== Phaf1 Phagosome assembly factor 1, Rattus norvegicus [O08654] ==

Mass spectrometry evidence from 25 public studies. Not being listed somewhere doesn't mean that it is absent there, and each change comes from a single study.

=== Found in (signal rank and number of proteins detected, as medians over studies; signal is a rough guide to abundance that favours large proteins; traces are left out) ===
lateral septum: rank 1600 of 3800 (1 study)
spinal cord: rank 2200 of 5500 (4 studies, 1600 to 4100)
nucleus accumbens: rank 2300 of 4600 (1 study)
PC12 cells: rank 1900 of 2900 (2 studies, 1200 to 2500)
medial prefrontal cortex: rank 2400 of 4500 (1 study)
medial amygdala: rank 2400 of 4500 (1 study)
cerebellum molecular layer: rank 3000 of 5100 (1 study)
frontal cortex: rank 3400 of 6700 (1 study)
hippocampus: rank 3100 of 5200 (6 studies, 2200 to 3800)
trigeminal ganglion: rank 3200 of 4800 (1 study)
NR8383 cells: rank 3700 of 6000 (1 study)
INS-1E cells: rank 4800 of 10000 (1 study)
neurointermediate lobe of pituitary: rank 4100 of 7400 (2 studies, 4000 to 4300)
cultured neuronal cells: rank 3800 of 6300 (1 study)
kidney: rank 4600 of 7600 (2 studies, 4400 to 4900)

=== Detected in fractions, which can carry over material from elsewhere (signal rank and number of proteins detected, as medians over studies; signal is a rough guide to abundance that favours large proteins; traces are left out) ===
brain, synaptic vesicles: rank 270 of 3200 (1 study)

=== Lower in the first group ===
ATG5 knockout vs wild type [rat PC12 cells (total cell lysate)]: 2x (n=3)

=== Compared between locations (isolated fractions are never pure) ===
membrane fraction vs total lysate [Rattus norvegicus INS-1E cells]: 1.7x lower (n=3)
nucleus vs total lysate [Rattus norvegicus INS-1E cells]: 5x lower (n=3)